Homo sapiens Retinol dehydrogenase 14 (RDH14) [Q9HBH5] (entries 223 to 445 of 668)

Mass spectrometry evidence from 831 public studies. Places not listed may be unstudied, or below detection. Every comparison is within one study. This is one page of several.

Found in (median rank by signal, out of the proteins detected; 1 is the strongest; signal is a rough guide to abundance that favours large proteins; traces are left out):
  lung adenocarcinoma cells	rank 2700 of 7100 (2 studies, 1300 to 4200)
  iPSC-derived neurons	rank 2800 of 7500 (4 studies, 1600 to 4500)
  A549 cells (Homo sapiens with Influenza A virus)	rank 2700 of 7100 (4 studies, 1200 to 3000)
  H441 cells	rank 2800 of 7600 (3 studies, 1800 to 3100)
  CD34+ hematopoietic stem/progenitor cells	rank 2700 of 7000 (1 study)
  A549-ACE2 cells	rank 2400 of 5300 (2 studies, 2100 to 2600)
  LNCaP AI cells	rank 2700 of 6700 (1 study)
  trophectoderm-like cells	rank 3000 of 8600 (1 study)
  premotor cortex	rank 2000 of 3700 (1 study)
  pelvis	rank 2400 of 5400 (1 study)
  HSMM-C3 cells	rank 2100 of 4100 (1 study)
  T24 cells	rank 2600 of 6400 (2 studies, 2100 to 3100)
  A549 cells (Homo sapiens with Human adenovirus C serotype 5)	rank 2500 of 5600 (1 study)
  neurons	rank 2500 of 5800 (1 study)
  liver metastasis	rank 2800 of 7000 (1 study)
  NCI-H1568 cells	rank 2800 of 7200 (1 study)
  SH-SY5Y cells	rank 2900 of 8000 (10 studies, middle half 2300 to 3600)
  granulosa cells	rank 2200 of 4600 (3 studies, 2000 to 2400)
  RH36 cells	rank 2100 of 4300 (1 study)
  peripheral blood leukemia cells	rank 2500 of 5600 (3 studies, 2200 to 2700)
  skeletal muscle	rank 2000 of 3700 (6 studies, 1300 to 3300)
  liver	rank 2300 of 4900 (15 studies, middle half 1800 to 2500)
  breast cell lines	rank 1600 of 2300 (1 study)
  glioblastoma cells	rank 2800 of 7200 (3 studies, 2800 to 3800)
  vertebra	rank 2500 of 5700 (1 study)
  ovarian clear cell carcinoma cells	rank 2600 of 6100 (1 study)
  A549-hACE2 cells	rank 2700 of 6700 (1 study)
  metastatic pancreatic ductal adenocarcinoma tumor	rank 2800 of 7000 (1 study)
  adrenal medulla	rank 1600 of 2400 (1 study)
  MDA-MB-468 cells	rank 3100 of 8800 (2 studies, 3000 to 3200)
  A549-hACE2 cells (Homo sapiens with Severe acute respiratory syndrome coronavirus 2)	rank 2700 of 6700 (1 study)
  22Rv1 cells	rank 2500 of 5600 (6 studies, 2200 to 3900)
  pluripotent stem cells	rank 2500 of 5600 (1 study)
  CD4+ CAR-T cells	rank 2400 of 5100 (1 study)
  C3A cells	rank 2000 of 3400 (1 study)
  A549 cells	rank 2700 of 6400 (25 studies, middle half 1800 to 2900)
  substantia nigra	rank 2400 of 5000 (2 studies)
  colorectal tumor	rank 3000 of 8000 (2 studies, 2200 to 3800)
  ARPE-19 cells	rank 2700 of 6600 (2 studies, 2600 to 2900)
  Calu-3 cells (Homo sapiens with Severe acute respiratory syndrome coronavirus 2)	rank 2900 of 7400 (4 studies, 2500 to 3200)
  WI-38 cells	rank 1700 of 2500 (1 study)
  AML blasts	rank 2600 of 5800 (2 studies, 2300 to 2800)
  lung tumor	rank 2300 of 4700 (5 studies, 2000 to 2600)
  HPAF-II cells	rank 2400 of 4900 (1 study)
  HepaRG cells	rank 1700 of 2400 (1 study)
  double-positive cells	rank 2600 of 5800 (1 study)
  HEK293 cells	rank 2900 of 7000 (33 studies, middle half 2300 to 3100)
  hippocampus	rank 2400 of 4800 (3 studies, 2000 to 2800)
  SK-N-BE(2) cells	rank 2800 of 6600 (2 studies, 2100 to 3400)
  Ewing sarcoma xenograft tumors (Homo sapiens with Mus musculus)	rank 2600 of 5600 (1 study)
  nasal epithelium ALI culture (Homo sapiens with Severe acute respiratory syndrome coronavirus 2)	rank 2200 of 4300 (1 study)
  HepAD38 cells	rank 2300 of 4400 (1 study)
  tonsil	rank 2400 of 5000 (1 study)
  patient-derived tumoroids	rank 2800 of 6600 (1 study)
  gastric cancer cell lines	rank 3000 of 7500 (1 study)
  Ramos cells	rank 2800 of 6600 (3 studies, 1900 to 3000)
  breast	rank 2800 of 6600 (2 studies, 2600 to 3000)
  MRC-5 cells	rank 2700 of 5900 (1 study)
  Caco-2 cells	rank 2700 of 6300 (2 studies, 2300 to 3200)
  skull	rank 2200 of 4200 (2 studies, 2000 to 2500)
  NALM-6 cells	rank 3100 of 8100 (1 study)
  A549 cells (Homo sapiens with Simian adenovirus Y25 with Severe acute respiratory syndrome coronavirus 2)	rank 2800 of 6400 (1 study)
  nasal epithelium ALI culture	rank 2300 of 4300 (1 study)
  DKFZ-BT40 cells	rank 2600 of 5600 (1 study)
  brainstem	rank 2200 of 4000 (1 study)
  A549 cells (Homo sapiens with Severe acute respiratory syndrome coronavirus 2)	rank 2700 of 6000 (2 studies, 2400 to 2900)
  fibroblasts	rank 2600 of 5700 (4 studies, 1600 to 3300)
  PeTa cells	rank 2100 of 3700 (1 study)
  iPSC-derived microglia	rank 2900 of 6700 (2 studies, 2600 to 3100)
  HEK293T cells	rank 2800 of 6300 (27 studies, middle half 2300 to 3400)
  H1299 cells	rank 3000 of 7300 (3 studies, 2800 to 4200)
  iPSC-derived neural cells	rank 3200 of 8300 (1 study)
  neuroepithelial stem cells	rank 2000 of 3200 (1 study)
  1BR3-hTERT cells	rank 3000 of 7400 (1 study)
  Ishikawa cells	rank 2900 of 6800 (1 study)
  peripheral blood mononuclear cells	rank 2700 of 6100 (4 studies, 1200 to 4000)
  MCF-7 cells	rank 3000 of 7000 (14 studies, middle half 2500 to 3300)
  neural stem cells	rank 3300 of 8400 (2 studies, 3100 to 3400)
  cardiac fibroblasts	rank 2200 of 3900 (1 study)
  pancreatic duct-like organoids	rank 2500 of 5000 (2 studies, 2300 to 2700)
  prostate cancer organoids	rank 3000 of 7100 (1 study)
  cervical squamous cell carcinoma cells	rank 2800 of 6300 (1 study)
  LS180 cells	rank 3700 of 11000 (1 study)
  induced neurons	rank 3100 of 7600 (3 studies, 3100 to 3500)
  dermal fibroblasts	rank 2700 of 5800 (7 studies, 1800 to 3400)
  mesenchymal stem cells	rank 2800 of 6300 (3 studies, 1900 to 3400)
  skin organoid epidermis	rank 3000 of 7100 (1 study)
  DLD-1 cells	rank 2900 of 6600 (5 studies, 2300 to 3700)
  MRC-5 cells (Homo sapiens with Simian adenovirus Y25 with Severe acute respiratory syndrome coronavirus 2)	rank 2800 of 5900 (1 study)
  lung microvascular endothelial cells	rank 2400 of 4600 (1 study)
  hESC-derived organoids	rank 3000 of 7200 (1 study)
  induced pluripotent stem cells	rank 3200 of 7700 (14 studies, middle half 3000 to 3900)
  LS1034 cells	rank 3200 of 7900 (1 study)
  iPSC-derived midbrain dopaminergic neurons	rank 3000 of 6800 (2 studies, 2100 to 3900)
  neutrophils	rank 2300 of 3900 (2 studies, 1700 to 2800)
  embryoid bodies	rank 3100 of 7200 (1 study)
  IMR-90 cells	rank 3100 of 7500 (1 study)
  subcutaneous adipose tissue	rank 2500 of 4800 (2 studies, 1700 to 3300)
  AMO-1 cells	rank 2300 of 3900 (2 studies, 990 to 3600)
  UPMM3 cells	rank 2100 of 3200 (1 study)
  OMM2.3 cells	rank 2100 of 3300 (1 study)
  urothelial tumor cells	rank 2200 of 3700 (1 study)
  LX-2 cells	rank 3100 of 7300 (2 studies, 2100 to 4100)
  CD4+CCR6+ T cells	rank 2600 of 5000 (1 study)
  LP-1 cells	rank 3300 of 8100 (1 study)
  U2OS cells	rank 3000 of 6700 (10 studies, middle half 2800 to 3100)
  AML cells	rank 2800 of 6000 (3 studies, 1600 to 3000)
  hepatocyte-like cells	rank 2100 of 3300 (1 study)
  naive pluripotent stem cells	rank 2400 of 4300 (1 study)
  T-REx-293 cells	rank 3100 of 7100 (2 studies, 2900 to 3300)
  brown adipocytes	rank 2000 of 3100 (1 study)
  KM12C cells	rank 3000 of 6800 (1 study)
  CD8+ CAR-T cells	rank 3000 of 6400 (1 study)
  SK-N-BE(2)-C cells	rank 2600 of 4700 (1 study)
  HaCaT cells	rank 3100 of 7100 (4 studies, 1400 to 3300)
  intestinal epithelial cell monolayers	rank 2800 of 5500 (1 study)
  K029A cells	rank 3000 of 6600 (1 study)
  MOLM-13 cells	rank 2900 of 5800 (3 studies, 2500 to 3900)
  KGN cells	rank 2500 of 4600 (2 studies, 1800 to 3300)
  Capan-2 cells	rank 2600 of 4900 (1 study)
  RC-K8 cells	rank 3300 of 7800 (1 study)
  A673 cells	rank 2900 of 5900 (2 studies, 2300 to 3400)
  HFF-1 cells	rank 2700 of 5400 (3 studies, 2700 to 3200)
  SW1990 cells	rank 3100 of 7000 (1 study)
  bone marrow stromal stem cells	rank 2300 of 3700 (1 study)
  HFF-1 cells (Homo sapiens with Human betaherpesvirus 5)	rank 2700 of 5100 (1 study)
  U1 cells (Homo sapiens with Human immunodeficiency virus 1)	rank 3000 of 6400 (1 study)
  1321N1 cells	rank 3900 of 11000 (1 study)
  Panc-1 cells	rank 3100 of 6800 (4 studies, 2000 to 4200)
  prostate cancer cells	rank 3500 of 8400 (2 studies, 3100 to 3900)
  Ewing sarcoma cells	rank 3200 of 7300 (1 study)
  Jurkat cells	rank 3300 of 7500 (8 studies, middle half 2800 to 3500)
  SW480 cells	rank 3200 of 6900 (7 studies, 1400 to 4200)
  NB1 cells	rank 3500 of 8300 (2 studies, 3000 to 4000)
  hepatic progenitor cells	rank 2200 of 3400 (1 study)
  KCNR cells	rank 3600 of 8700 (1 study)
  pluripotent stem cell-derived neurons	rank 2400 of 4100 (1 study)
  induced regulatory T cells	rank 2300 of 3500 (1 study)
  K562 cells	rank 3200 of 7100 (13 studies, middle half 3000 to 3900)
  blood	rank 2200 of 3400 (1 study)
  MDA-MB-231 cells	rank 2700 of 5100 (19 studies, middle half 2100 to 3000)
  A549 cells (Homo sapiens with Influenza B virus)	rank 2800 of 5300 (1 study)
  KM12 cells	rank 2500 of 4300 (1 study)
  T47D cells	rank 3100 of 6400 (2 studies, 2900 to 3300)
  OPM-2 cells	rank 3500 of 8100 (1 study)
  pancreatic tumor	rank 3500 of 8200 (2 studies, 3400 to 3700)
  ME-1 cells	rank 2900 of 5800 (1 study)
  keratinocytes	rank 2400 of 4000 (5 studies, 2200 to 2600)
  Huh7 cells (Homo sapiens with SARS coronavirus)	rank 3100 of 6500 (1 study)
  cortical organoids	rank 2700 of 4900 (3 studies, 2600 to 3000)
  HUVEC	rank 3400 of 7500 (4 studies, 2500 to 4900)
  MM.1S cells	rank 3100 of 6400 (6 studies, 2200 to 4000)
  HFFF-TERT fibroblasts (Homo sapiens with Human betaherpesvirus 5)	rank 3300 of 7000 (2 studies, 2500 to 4100)
  iPSC-derived macrophages	rank 2800 of 5300 (3 studies, 2400 to 4000)
  SCC13 cells	rank 2600 of 4400 (1 study)
  iPSC-derived cardiac cells	rank 3300 of 6800 (1 study)
  colon	rank 2600 of 4400 (3 studies, 2500 to 2800)
  Caco-2 cells (Homo sapiens with Severe acute respiratory syndrome coronavirus 2)	rank 3100 of 6300 (2 studies, 3100 to 3200)
  iPSC-derived endothelial cells	rank 3200 of 6700 (1 study)
  3D bone model	rank 2300 of 3300 (1 study)
  endothelial cells	rank 2600 of 4300 (1 study)
  placental villi (Homo sapiens with Zika virus)	rank 2200 of 3200 (1 study)
  HPAC cells	rank 3100 of 6100 (1 study)
  Huh7 cells (Homo sapiens with MERS coronavirus)	rank 3300 of 6900 (1 study)
  MAST109 cells	rank 3700 of 8700 (1 study)
  soleus muscle	rank 2400 of 3600 (1 study)
  MIA PaCa-2 cells	rank 3100 of 6100 (8 studies, middle half 2600 to 3500)
  MCF7 and T47D cells	rank 3400 of 7400 (1 study)
  paraganglioma	rank 2400 of 3500 (1 study)
  synovial membrane	rank 3300 of 7000 (1 study)
  CHME3 cells	rank 2500 of 3800 (1 study)
  MKL-1 cells (Homo sapiens with Merkel cell polyomavirus)	rank 2500 of 3900 (1 study)
  RS4;11 cells	rank 3100 of 5800 (1 study)
  DKFZ-BT66 cells	rank 3000 of 5700 (1 study)
  bladder cancer cell lines	rank 2800 of 4900 (1 study)
  AGS cells	rank 2900 of 5300 (3 studies, 2600 to 4500)
  HCT116 cells	rank 3300 of 6700 (19 studies, middle half 2700 to 3800)
  TEX cells	rank 3300 of 6800 (1 study)
  H4 cells	rank 2900 of 5100 (1 study)
  anterior lens capsule	rank 3000 of 5500 (1 study)
  bone marrow mesenchymal stem cells	rank 3000 of 5500 (2 studies, 1800 to 4200)
  BJ-5ta cells	rank 3300 of 6400 (1 study)
  imBMEP-A cells	rank 2400 of 3500 (1 study)
  acute myeloid leukemia cells	rank 2700 of 4300 (1 study)
  TIG-3 cells	rank 3300 of 6700 (1 study)
  SNU-C5 cells (Homo sapiens with Escherichia coli)	rank 3900 of 9100 (1 study)
  myotubes	rank 2800 of 4800 (1 study)
  A2780 cells	rank 3500 of 7300 (3 studies, 810 to 3900)
  HT-29 cells	rank 3600 of 7500 (5 studies, 780 to 4200)
  cancer cell lines	rank 3500 of 6900 (2 studies, 2600 to 4300)
  SUM159PT cells	rank 3200 of 6000 (4 studies, 2500 to 3500)
  blood outgrowth endothelial cells	rank 3800 of 8300 (1 study)
  cholangiocytes	rank 3600 of 7500 (1 study)
  KMS-34 cells	rank 2800 of 4700 (1 study)
  U251 cells	rank 3100 of 5400 (3 studies, 2400 to 4700)
  HPNE cells	rank 2900 of 4900 (1 study)
  MEG-01 cells	rank 3600 of 7300 (2 studies, 3300 to 3900)
  OCI-Ly1 cells	rank 3700 of 7900 (1 study)
  Huh7 cells	rank 3600 of 7500 (8 studies, middle half 3000 to 5000)
  liver endothelial cells	rank 3800 of 8400 (1 study)
  occipital cortex	rank 2600 of 3800 (1 study)
  MV4-11 cells	rank 3500 of 7000 (4 studies, 3200 to 3800)
  BT-549 cells	rank 3600 of 7200 (2 studies, 3100 to 4100)
  OCI-AML3 cells	rank 3000 of 5200 (2 studies, 2300 to 3700)
  KG-1a cells	rank 3300 of 6000 (1 study)
  low-grade serous ovarian carcinoma cell lines	rank 3100 of 5500 (1 study)
  HMC3 cells	rank 3800 of 8100 (2 studies, 2500 to 5100)
  fibroblasts (Homo sapiens with human cytomegalovirus)	rank 3400 of 6600 (1 study)
  EGI-1 cells	rank 3200 of 5800 (1 study)
  KM12SM cells	rank 3500 of 6700 (1 study)
  RKO cells	rank 3600 of 7100 (4 studies, 2700 to 4900)
  embryonic stem cells	rank 3600 of 7200 (5 studies, 1300 to 5500)
  SKM-1 cells	rank 3300 of 6000 (1 study)
  A-498 cells	rank 3700 of 7400 (1 study)
  SD-1 cells	rank 3200 of 5700 (1 study)
  iPSC-derived cortical neurons	rank 3200 of 5500 (2 studies, 2800 to 3600)
  VCaP cells	rank 3600 of 7100 (1 study)
  brain microvascular endothelial cells	rank 3100 of 5100 (4 studies, 2700 to 4700)
  ML-2 cells	rank 3300 of 5800 (1 study)
  colon mucosa	rank 3000 of 4900 (1 study)
  choroid plexus organoids	rank 3400 of 6300 (1 study)
  HCT-15 cells	rank 3200 of 5400 (1 study)
  cerebral organoids	rank 3800 of 7500 (3 studies, 3400 to 4600)